== Ctu1 (Cytoplasmic tRNA 2-thiolation protein 1), Mus musculus ==

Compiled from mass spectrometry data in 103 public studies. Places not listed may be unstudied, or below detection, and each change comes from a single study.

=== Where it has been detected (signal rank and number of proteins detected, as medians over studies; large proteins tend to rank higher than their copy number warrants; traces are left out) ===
activated CD4+ T cells | #2000 of 4600 (2 studies, 1600 to 2300)
blood myeloid cells | #2300 of 6000 (1 study)
γδT17 cells | #2500 of 6100 (1 study)
bone marrow inflammatory monocytes | #2900 of 6700 (1 study)
naive CD4+ T cells | #2600 of 4200 (2 studies, 2300 to 2800)
lymph node T cells | #3400 of 7000 (1 study)
blood progenitor cells | #3700 of 8300 (1 study)
lung adenocarcinoma cells | #3100 of 5500 (1 study)
Paneth cells | #2900 of 4600 (1 study)
immortalized bone marrow-derived macrophages | #3000 of 5100 (3 studies, 2600 to 3200)
Paneth cells (Mus musculus with Salmonella enterica) | #2900 of 4600 (1 study)
RAW264.7 cells | #3300 of 5700 (2 studies, 3100 to 3500)
IMG microglial cells | #3800 of 7700 (2 studies, 3700 to 4000)
Neuro-2a cells | #3800 of 7200 (2 studies, 2500 to 5100)
B16-F10 cells | #4000 of 7400 (1 study)
CD8+ T cells | #3900 of 7100 (5 studies, 3400 to 4600)
CGR8 cells | #3700 of 6000 (1 study)
cytotoxic T cells | #3900 of 6600 (1 study)
embryonic cerebral cortex | #3500 of 5300 (1 study)
somites | #4200 of 7500 (1 study)
BMA3.1A7 cells | #3600 of 5500 (1 study)
C2C12 cells | #4100 of 7200 (1 study)
posterior presomitic mesoderm | #4200 of 7400 (1 study)
activated splenocytes | #3500 of 5000 (1 study)
embryonic fibroblasts | #4100 of 6900 (10 studies, middle half 3500 to 4700)
E0771 cells | #3800 of 6000 (1 study)
MutuDC cells | #4000 of 6400 (1 study)
embryonic stem cells | #4000 of 6600 (6 studies, 1200 to 5100)
B cells | #3900 of 6000 (1 study)
anterior presomitic mesoderm | #4300 of 7500 (1 study)
iKras PDAC cells | #3600 of 5100 (1 study)
bone marrow-derived macrophages | #4500 of 7800 (1 study)
CD4+ T cells | #4300 of 7400 (2 studies, 4200 to 4500)
ML-1 cells | #4200 of 7000 (1 study)
Th2 cells | #4300 of 7200 (2 studies, 3500 to 5000)
Ba/F3 cells | #3900 of 5700 (1 study)
small cell lung cancer cells | #3900 of 5700 (1 study)
subcutaneous adipose tissue | #4800 of 8700 (1 study)
BV-2 cells | #4400 of 7100 (2 studies, 4200 to 4600)
stomach | #4600 of 7700 (1 study)
J774A.1 cells | #4000 of 5900 (1 study)
cortical neurons | #4400 of 7000 (2 studies, 3200 to 5600)
peritoneal macrophages | #4400 of 6800 (1 study)
colon epithelial cells | #4700 of 7700 (1 study)
visceral adipose tissue | #5000 of 8700 (1 study)
pluripotent stem cells | #4500 of 7000 (1 study)
hippocampus | #4700 of 7300 (3 studies, 3400 to 4800)
retina | #4800 of 7300 (1 study)
pancreatic islets | #5100 of 8500 (2 studies, 5000 to 5300)
pancreas | #4800 of 7400 (2 studies, 4500 to 5200)
cerebral cortex | #4800 of 7100 (2 studies, 4700 to 4900)
NIH-3T3 cells | #4700 of 6800 (1 study)
brown adipose tissue | #5100 of 7900 (1 study)
microglia | #4900 of 7000 (3 studies, 2700 to 5400)
primary neurons | #5600 of 9200 (1 study)
colon | #5500 of 8800 (3 studies, 2600 to 6500)
spermatogonia | #5000 of 7300 (1 study)
intestinal epithelial cells | #5000 of 7300 (1 study)
hippocampal neurons | #5300 of 8000 (1 study)
thymus | #5400 of 8000 (1 study)
spleen | #5600 of 8600 (3 studies, 5600 to 6000)
MIN6 cells | #5600 of 8300 (1 study)
hepatoma cells | #5800 of 8600 (1 study)
spinal cord macrophages | #5700 of 8400 (1 study)
thalamus | #5900 of 8800 (1 study)
glomeruli | #6700 of 9700 (1 study)

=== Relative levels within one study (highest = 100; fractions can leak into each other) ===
fractions of neural stem cells: cytosol 100, whole 55, nucleus 17

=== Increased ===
ethanol vs untreated, in wild-type cells [mouse kidney medullary (KM) cells]: quantified only in WT EtOH (n=3)
hepatocyte-specific Atg7 knockout vs control [cytoplasmic fraction of livers from 3-month-old C57BL/6 mice]: 1.8-fold
Neisseria OMVs (50 µg/mL, 24 h) vs PBS [mouse macrophages in culture]: 2.3-fold (n=3)
Ndufs4 knockout vs non-targeting control [allograft tumors of mouse melanoma cells grown in C57BL/6 mice]: 1.5-fold (n=4)

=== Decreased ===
activated vs naive [primary B cells from mouse lymph nodes]: 2-fold (n=3)
anti-CD40 + IL-4 (40 h) vs naive [B cells purified from lymph nodes of adult C57BL/6 mice]: 1.6-fold (n=3)
4 weeks vs 1 week of age [brain of C57BL/6J mice]: 1.5-fold (n=9)
PD184352 (2 uM) vs no inhibitor, both GP33-stimulated for 24 h [CD8 T cells sorted from lymph nodes of P14 TCR-transgenic mice after in vitro peptide stimulation]: 2.2-fold (n=3)
CYLD-deficient vs wild-type, day 3 of reprogramming [mouse embryonic fibroblasts and early iPSC colonies during reprogramming with Yamanaka factors]: 2.3-fold (n=3)
CYLD-deficient vs wild-type, day 4 of reprogramming [mouse embryonic fibroblasts and early iPSC colonies during reprogramming with Yamanaka factors]: 2.1-fold (n=3)
dTAG-V1 (24 h) vs DMSO [ZFP143-FKBP knock-in E14 mouse embryonic stem cells]: 2.9-fold (n=4)
Ctu1 knockout vs control, both DMSO [mouse EPP2 pancreatic cancer cells with doxycycline-induced Cas9]: 5.9-fold (n=5)
Ctu1 knockout vs control, both with 50 nM rapamycin [mouse EPP2 pancreatic cancer cells with doxycycline-induced Cas9]: 6.3-fold (n=5)
postnatal day 5 vs day 2 [oocytes isolated from mouse ovaries]: 5.9-fold (n=6)
postnatal day 10 vs day 5 [oocytes isolated from mouse ovaries]: quantified only in P5 (n=6)

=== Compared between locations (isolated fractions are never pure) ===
nucleus vs cytosol [mouse neural stem cells]: 6-fold lower (n=4)

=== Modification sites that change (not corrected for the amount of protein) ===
S378 phosphorylation (Q99J10): HBSS starvation (1 h) vs fed DMEM, in ULK1-re-expressing cells [ULK1/ULK2 double knockout mouse embryonic fibroblasts]: 1.7-fold higher (n=5)
S416 phosphorylation (Q99J10): 1-NM-PP1 vs DMSO pretreatment, both with 4OHT induction [Erk1-knockout, Erk2-null mouse embryonic stem cells expressing analogue-sensitive Erk2 Q103A and inducible cRAF-ErT2]: 1.4-fold lower (n=3)
S416 phosphorylation (Q99J10): 32 °C vs 37 °C, both in 350 mOsm/l medium [quiescent primary lung fibroblasts from mice, grown to confluence in culture]: 1.3-fold lower (n=2)